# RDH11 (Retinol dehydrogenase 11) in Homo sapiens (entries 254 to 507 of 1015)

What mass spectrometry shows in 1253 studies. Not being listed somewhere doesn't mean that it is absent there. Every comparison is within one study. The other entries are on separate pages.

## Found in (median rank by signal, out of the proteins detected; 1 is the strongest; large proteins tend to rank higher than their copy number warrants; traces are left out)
high-grade glioma — #1300 of 4600 (1 study)
MDA-MB-468 cells — #1500 of 5600 (5 studies, 1300 to 1700)
T47D cells — #1200 of 3800 (7 studies, 730 to 2000)
skin mast cells — #1100 of 2900 (1 study)
1321N1 cells — #2100 of 11000 (1 study)
K029A cells — #1600 of 6600 (1 study)
fibroblasts (Homo sapiens with Human betaherpesvirus 5) — #1600 of 6900 (1 study)
HAP1 cells — #1700 of 7100 (11 studies, middle half 1600 to 2200)
Capan-2 cells — #1200 of 3700 (2 studies, 990 to 1400)
cultured adipocytes — #1500 of 6000 (1 study)
mature monocyte-derived dendritic cells (Homo sapiens with human herpesvirus 2) — #1200 of 3800 (1 study)
ES-2 cells — #1400 of 4800 (1 study)
coronary artery endothelial cells — #1400 of 4800 (1 study)
bronchial epithelial cells — #1200 of 3700 (3 studies, 1000 to 1300)
A549 cells (Homo sapiens with Simian adenovirus Y25 with Severe acute respiratory syndrome coronavirus 2) — #1600 of 6400 (1 study)
cervical squamous cell carcinoma cells — #1600 of 6300 (1 study)
pancreatic tumor epithelium — #1100 of 3200 (1 study)
SW620 cells — #1600 of 6700 (4 studies, 1300 to 2500)
pancreatic ductal adenocarcinoma xenograft (Homo sapiens with Mus musculus) — #1100 of 2800 (1 study)
Caco-2 cells — #1400 of 4900 (6 studies, 900 to 3500)
substantia nigra — #1400 of 4800 (3 studies, 1100 to 1500)
intracellular in epithelial cells (Pseudomonas aeruginosa with Homo sapiens) — #1300 of 4200 (1 study)
pancreas — #1400 of 4500 (5 studies, 750 to 2600)
MDA-MB-231 cells — #1400 of 4600 (32 studies, middle half 1200 to 1700)
skin-derived mast cells — #1300 of 4100 (1 study)
22Rv1 cells — #1500 of 5100 (8 studies, middle half 920 to 2000)
hepatic progenitor cells — #1200 of 3400 (1 study)
liver microtissues — #740 of 1300 (1 study)
HPAF-II cells — #1100 of 2700 (3 studies, 390 to 1100)
prefrontal cortex — #1900 of 8500 (1 study)
EBC-1 cells — #1700 of 7100 (1 study)
HPNE cells — #1500 of 4900 (1 study)
diffuse intrinsic pontine glioma cells — #1200 of 3300 (1 study)
LNCaP AI cells — #1700 of 6700 (1 study)
HGEK-16 gingival keratinocytes — #1200 of 3100 (1 study)
cerebral cortex — #1500 of 5500 (5 studies, 1300 to 2200)
amniotic fluid cells — #1100 of 2700 (1 study)
keratinocytes — #1300 of 4100 (6 studies, 680 to 2300)
T24 cells — #1600 of 5700 (3 studies, 1000 to 2300)
Ewing sarcoma cells — #1800 of 7300 (1 study)
adipose tissue mast cells — #1200 of 3000 (1 study)
skin tumor — #1700 of 6500 (1 study)
jejunal enterocytes — #1700 of 6200 (1 study)
hepatocyte-like cells — #1200 of 3300 (1 study)
aortic endothelial cells — #1700 of 6100 (2 studies, 1100 to 2200)
LS174T cells — #1500 of 4700 (2 studies, 790 to 2100)
NCI-H838 cells — #1200 of 3100 (1 study)
iPS cells — #1300 of 3800 (4 studies, 1300 to 1700)
SUM159PT cells — #1600 of 5600 (5 studies, 1300 to 4200)
RMG-1 cells — #1100 of 2500 (1 study)
SH-SY5Y cells — #1800 of 7300 (14 studies, middle half 1600 to 2200)
thoracic aorta — #1800 of 6800 (1 study)
C3A cells — #1300 of 3400 (1 study)
placenta barrier model — #1800 of 7000 (1 study)
gastric cancer cell lines — #1900 of 7500 (1 study)
HUVEC-CS cells — #1700 of 5900 (1 study)
OV81.2 cells — #1800 of 7200 (1 study)
Tig120 fibroblasts — #1300 of 3500 (1 study)
SQ20B cells — #1200 of 3200 (1 study)
cardiac fibroblasts — #1200 of 3200 (2 studies, 1000 to 1500)
kidney tubules — #1500 of 5000 (1 study)
monocytes — #1200 of 2800 (1 study)
HGEK-16 gingival keratinocytes (Homo sapiens with Aggregatibacter aphrophilus with Aggregatibacter actinomycetemcomitans) — #1300 of 3300 (1 study)
brain organoids (Homo sapiens with Oropouche virus) — #1600 of 5200 (1 study)
CFPAC-1 cells — #1000 of 2300 (1 study)
HepaRG cells — #1000 of 2200 (3 studies, 860 to 1100)
bone marrow mesenchymal stromal cells — #1500 of 4800 (2 studies, 1100 to 1900)
U2OS cells — #1500 of 4800 (20 studies, middle half 1100 to 2100)
myotubes — #1100 of 2500 (3 studies, 950 to 2800)
RPE1 cells — #1500 of 4600 (3 studies, 890 to 2200)
iris — #1200 of 2800 (1 study)
peripheral blood leukemia cells — #1700 of 5600 (3 studies, 1500 to 1700)
D283 Med cells — #2200 of 9600 (1 study)
H1975 cells — #1200 of 3000 (1 study)
A2780 cells — #1900 of 7300 (3 studies, 1800 to 4700)
1411H cells — #1000 of 2100 (1 study)
MIA PaCa-2 cells — #1700 of 6100 (9 studies, middle half 1600 to 2100)
blood outgrowth endothelial cells — #2100 of 8300 (1 study)
brain — #1600 of 5100 (3 studies, 1400 to 2200)
PeTa cells — #1400 of 3700 (1 study)
HepG2 cells — #1800 of 6000 (20 studies, middle half 1300 to 2100)
HMEC-1 cells — #1300 of 3300 (1 study)
Panc 10.05 cells — #1700 of 5500 (1 study)
SK-OV-3 cells — #1600 of 4800 (3 studies, 1100 to 2100)
Ramos cells — #1500 of 4500 (5 studies, 1000 to 2800)
UPMD2 cells — #1300 of 3200 (1 study)
ovarian tumor — #2000 of 7300 (3 studies, 1400 to 2100)
T cells — #1500 of 4200 (6 studies, 920 to 2500)
MO3.13 cells — #1300 of 3200 (1 study)
H226 cells — #1300 of 3100 (1 study)
A431 cells — #2000 of 7900 (3 studies, 2000 to 3100)
white matter — #1400 of 3600 (3 studies, 1300 to 2200)
epiretinal membrane — #780 of 1200 (1 study)
A549-ACE2 cells (Homo sapiens with Severe acute respiratory syndrome coronavirus 2) — #1700 of 5700 (3 studies, 1400 to 2000)
HEK293T cells — #1700 of 5400 (42 studies, middle half 1400 to 2100)
JHOC-5 cells — #1900 of 6900 (2 studies, 1700 to 2200)
BT-20 cells — #1800 of 6000 (2 studies, 1500 to 2100)
breast tumor — #1500 of 4100 (5 studies, 1200 to 1900)
HEK293 Flp-In cells — #2100 of 8400 (1 study)
pancreatic β-like cell spheroids — #1100 of 2400 (1 study)
cytotrophoblast progenitor cells — #1300 of 2900 (1 study)
osteosarcoma cells — #2000 of 7100 (1 study)
iPSC-derived neural cells — #2100 of 8300 (1 study)
GSC456 glioblastoma stem cells — #2000 of 7000 (1 study)
hippocampal graft (Homo sapiens with Mus musculus) — #2000 of 7600 (1 study)
HEK293 cells — #1800 of 6000 (46 studies, middle half 1400 to 2200)
pancreatic islets — #1600 of 4700 (3 studies, 1000 to 2300)
cerebral organoids — #1900 of 6500 (6 studies, 980 to 3500)
A549-ACE2 cells — #1800 of 5700 (3 studies, 1400 to 2200)
KM12L4a cells — #1800 of 5600 (1 study)
PEER cells — #1400 of 3400 (1 study)
Caco-2 cells (Homo sapiens with Severe acute respiratory syndrome coronavirus 2) — #1700 of 5100 (4 studies, 1300 to 2900)
HT-1080 cells — #1700 of 5000 (5 studies, 740 to 2300)
cancer-associated fibroblasts — #2000 of 6700 (2 studies, 1700 to 2200)
HFE cells — #970 of 1700 (1 study)
nasal epithelium ALI culture (Homo sapiens with Severe acute respiratory syndrome coronavirus 2) — #1600 of 4300 (1 study)
iPSC-derived midbrain progenitor cells — #2000 of 6700 (1 study)
LN-18 cells — #1100 of 2300 (1 study)
pancreatic neuroendocrine neoplasm — #2000 of 7000 (1 study)
UPMM2 cells — #1300 of 3000 (1 study)
92-1 cells — #1300 of 2900 (1 study)
N/TERT keratinocytes — #1700 of 4700 (1 study)
RD cells (Homo sapiens with Enterovirus A71) — #1200 of 2600 (1 study)
MCF10A cells — #1800 of 5600 (9 studies, middle half 1700 to 2100)
Huh1 cells — #1900 of 5900 (2 studies, 1800 to 2000)
monocytes (Homo sapiens with Zika virus) — #1300 of 2800 (1 study)
skeletal muscle myotubes — #1400 of 3400 (2 studies, 1300 to 1600)
A549-ACE2 cells (Homo sapiens with Severe acute respiratory syndrome-related coronavirus) — #1800 of 5700 (1 study)
H1944 cells — #1300 of 2700 (1 study)
MCF7 cells — #1700 of 4600 (31 studies, middle half 1300 to 2100)
testis — #1500 of 3900 (2 studies, 460 to 2600)
liver endothelial cells — #2300 of 8400 (1 study)
premotor cortex — #1500 of 3700 (1 study)
lung microvascular endothelial cells — #1700 of 4600 (1 study)
cardiac endothelial cells — #2300 of 8400 (1 study)
gingival fibroblasts (Homo sapiens with Human alphaherpesvirus 1) — #1800 of 5200 (1 study)
kidney endothelial cells — #2300 of 8500 (1 study)
MRC-5 cells — #1700 of 4700 (2 studies, 1400 to 2000)
COR-L24 cells — #2300 of 8500 (1 study)
colorectal tumor — #1900 of 6100 (3 studies, 1600 to 2100)
HT-29 cells — #2100 of 7100 (6 studies, 570 to 2900)
melanoma — #2100 of 7300 (3 studies, 1800 to 2900)
KURAMOCHI cells — #1800 of 5100 (1 study)
SK-MEL-239 cells — #1700 of 4700 (1 study)
MRC-5 cells (Homo sapiens with Simian adenovirus Y25 with Severe acute respiratory syndrome coronavirus 2) — #1900 of 5900 (1 study)
pericytes (Homo sapiens with Human immunodeficiency virus 1 with Severe acute respiratory syndrome coronavirus 2) — #2000 of 6500 (1 study)
CD34+ bone marrow cells — #1600 of 4100 (1 study)
placental villi (Homo sapiens with Zika virus) — #1400 of 3200 (1 study)
peripheral blood AML blasts — #1900 of 5500 (1 study)
iPSC-derived cardiomyocytes — #1400 of 3300 (7 studies, 960 to 2000)
KGN cells — #1600 of 4100 (3 studies, 1200 to 2100)
pancreatic stroma — #1800 of 5300 (1 study)
LUHMES cells — #1700 of 4700 (2 studies, 1500 to 2000)
brain endothelial cells — #2300 of 8500 (1 study)
SKOV3-IP1 cells — #2000 of 6300 (1 study)
tumor pericytes — #1900 of 5600 (1 study)
hTERT RPE-1 cells — #2200 of 7100 (3 studies, 2100 to 2600)
frontal lobe — #1400 of 3000 (1 study)
anterior lens capsule — #1900 of 5500 (1 study)
myospheres — #1300 of 2500 (1 study)
nasal epithelium ALI culture — #1700 of 4300 (1 study)
HFFF-TERT fibroblasts (Homo sapiens with Vaccinia virus) — #2100 of 6900 (2 studies, 2000 to 2300)
low-grade serous ovarian cancer cells — #1500 of 3400 (1 study)
MAST109 cells — #2400 of 8700 (1 study)
PC-3 and PC-3M cells — #1300 of 2600 (1 study)
luminal progenitor cells — #2000 of 5800 (1 study)
SCaBER cells — #1900 of 5400 (1 study)
pericytes (Homo sapiens with Severe acute respiratory syndrome coronavirus 2) — #2100 of 6500 (1 study)
CD34+ hematopoietic stem/progenitor cells — #2200 of 7000 (1 study)
NCI-H1568 cells — #2200 of 7200 (1 study)
HFFF-TERT fibroblasts (Homo sapiens with human cytomegalovirus) — #2200 of 7300 (1 study)
colorectal cancer organoids — #1800 of 4600 (4 studies, 670 to 3700)
induced hepatocytes — #2000 of 5900 (1 study)
mural thrombus — #1100 of 1700 (1 study)
lung endothelial cells — #2400 of 8500 (1 study)
MOLM-13 cells — #2000 of 5800 (3 studies, 740 to 2800)
Patu-T cells — #1400 of 2800 (1 study)
ARPE-19 cells — #2100 of 6600 (2 studies, 1700 to 2600)
HFFF-TERT fibroblasts — #2200 of 6900 (2 studies, 2000 to 2300)
CCRF-CEM cells — #1600 of 3600 (1 study)
lentoid bodies — #2400 of 8700 (1 study)
placental villi — #1500 of 3200 (1 study)
GAMG cells — #2200 of 7000 (2 studies, 2100 to 2300)
CHME3 cells — #1600 of 3800 (1 study)
HEK293T cells (Homo sapiens with Severe acute respiratory syndrome coronavirus 2) — #1900 of 5200 (1 study)
skin — #1800 of 4700 (5 studies, 480 to 3100)
BT-549 cells — #2200 of 7000 (3 studies, 2100 to 2600)
carotid atherosclerotic plaque — #1800 of 4400 (1 study)
pancreatic ductal adenocarcinoma cells — #1000 of 1400 (1 study)
KM12 cells — #2000 of 5500 (2 studies, 620 to 3300)
epithelial cells — #1400 of 2900 (1 study)
DLD-1 cells — #1800 of 4600 (7 studies, 1500 to 2400)
aortic valve — #1600 of 3800 (1 study)
lymphoblastoid cells — #1600 of 3600 (2 studies, 1500 to 1700)
OE33 cells — #1800 of 4600 (2 studies)
exocrine pancreas parenchyma — #1300 of 2500 (1 study)
MelJuSo cells — #1900 of 5000 (2 studies, 1700 to 2100)
head and neck squamous cell carcinoma tumor — #2600 of 9200 (1 study)
osteoblasts — #2300 of 7100 (1 study)
HCT116 cells — #2000 of 5700 (28 studies, middle half 1800 to 2400)
A375 cells — #2100 of 6000 (13 studies, middle half 1600 to 2500)
IGROV1 cells — #2000 of 5200 (1 study)
lung — #1700 of 4000 (8 studies, middle half 1200 to 2100)
rectal cancer — #1700 of 4000 (1 study)
pleura — #2000 of 5500 (1 study)
LNCaP-abl cells — #1200 of 1900 (1 study)
U251 cells — #2000 of 5400 (3 studies, 1700 to 2800)
HPB-ALL cells — #1500 of 3200 (1 study)
MOLT-16 cells — #1600 of 3400 (1 study)
kidney tubular epithelial cells — #2600 of 9200 (1 study)
hESC-derived organoids — #2300 of 7200 (1 study)
synovial fibroblasts — #2100 of 6000 (1 study)
entorhinal cortex — #1900 of 4800 (1 study)
cortical organoids — #1900 of 4900 (4 studies, 1400 to 2600)
cardiac microtissue — #1600 of 3300 (1 study)
SaOS-2 cells — #2000 of 5400 (2 studies, 1600 to 2400)
iPSC-derived neuronal cells — #2400 of 7600 (1 study)
LN-229 cells — #1500 of 2900 (1 study)
MNT-1 cells — #2100 of 5800 (2 studies, 1700 to 2500)
K562 cells — #2200 of 6100 (19 studies, middle half 1600 to 2500)
SK-BR-3 cells — #1800 of 4400 (2 studies, 1400 to 2200)
NCH82 cells — #1400 of 2600 (1 study)
LOUCY cells — #1700 of 3600 (1 study)
H9 embryonic stem cells — #1900 of 4600 (1 study)
OVCAR-8 cells — #2200 of 6000 (1 study)
iPSC-derived cardioids — #1900 of 4600 (1 study)
Panc-1 cells — #2300 of 6600 (5 studies, 1300 to 2800)
pancreatic tumor — #2000 of 5100 (4 studies, 1400 to 5100)
PNT1A cells — #2000 of 5300 (1 study)
SUP-T1 cells — #1500 of 2700 (2 studies, 1400 to 1500)
PL45 cells — #1400 of 2500 (1 study)
KCNR cells — #2600 of 8700 (1 study)
pluripotent stem cell-derived neurons — #1800 of 4100 (1 study)
endothelial colony forming cells — #2600 of 8300 (1 study)
skin fibroblasts — #1800 of 3900 (8 studies, middle half 1600 to 2100)
MEL202 R625G-DEG cells — #2500 of 7900 (1 study)
giant cell tumor of bone cells — #2400 of 7000 (1 study)
low-grade serous ovarian carcinoma cell lines — #2100 of 5500 (1 study)
muscle-tendon tissue — #1600 of 3000 (1 study)
induced regulatory T cells — #1700 of 3500 (1 study)
cerebellum — #1700 of 3700 (5 studies, 1200 to 2200)
Huh7 xenograft tumor (Homo sapiens with Mus musculus) — #1900 of 4400 (1 study)
foreskin fibroblasts — #1600 of 3000 (3 studies, 1300 to 2600)
BT40 cells — #2000 of 4600 (1 study)
olfactory bulb — #1600 of 3000 (2 studies, 1300 to 1900)
tumor — #2300 of 6200 (1 study)
WI-38 cells — #1400 of 2500 (1 study)
SK-HEP-1 cells — #1700 of 3600 (1 study)
neuroblastoma cells — #1800 of 3800 (1 study)
SNU-C5 cells (Homo sapiens with Escherichia coli) — #2800 of 9100 (1 study)
U937 cells — #2200 of 5800 (5 studies, 1200 to 2900)
stem cell-derived cerebral organoids — #2200 of 5600 (1 study)
thyroid — #1400 of 2200 (1 study)
sonicate fluid — #1500 of 2700 (1 study)